## Sus scrofa DAB2 DAB adaptor protein 2

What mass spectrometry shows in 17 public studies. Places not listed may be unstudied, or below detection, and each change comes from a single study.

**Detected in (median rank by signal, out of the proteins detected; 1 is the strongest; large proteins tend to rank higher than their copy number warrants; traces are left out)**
- kidney; no. 220 of 3300 (1 study)
- distal colon; no. 1100 of 3200 (1 study)
- liver; no. 1500 of 5600 (1 study)
- airway leukocytes; no. 1000 of 2400 (1 study)
- peripheral blood mononuclear cells; no. 1300 of 2800 (1 study)
- glomerulus; no. 890 of 1400 (1 study)
- ileum; no. 1400 of 3300 (1 study)
- lung lower lobe; no. 2000 of 3200 (1 study)
- heart left ventricle; no. 2100 of 3500 (1 study)
- lung upper lobe; no. 1900 of 2900 (1 study)
- longissimus dorsi muscle; no. 2500 of 5100 (1 study)
- lung; no. 2800 of 6100 (1 study)
- left atrium; no. 3200 of 5200 (1 study)
- endometrium; no. 3200 of 5100 (1 study)
- right ventricle; no. 3200 of 5000 (1 study)
- right atrium; no. 3300 of 5200 (1 study)
- left ventricle; no. 3300 of 5000 (1 study)
- pancreatic ductal organoids; no. 4600 of 8300 (1 study)

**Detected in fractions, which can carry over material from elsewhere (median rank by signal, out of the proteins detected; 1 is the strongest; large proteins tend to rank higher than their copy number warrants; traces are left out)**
- kidney, cytosol; no. 130 of 1600 (1 study)
- seminal plasma, extracellular vesicles; no. 200 of 1300 (2 studies, 180 to 220)

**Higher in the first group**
- skeletal muscle (tibialis cranialis) of 3.5-month-old pigs | Duchenne muscular dystrophy model (DMD exon 52 deletion) vs wild type | 2.1× (n=3)

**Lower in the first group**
- longissimus dorsi muscle of small-body Lijiang pigs | 6 months vs 0 months old, small-body Lijiang pigs | 2.2× (n=3)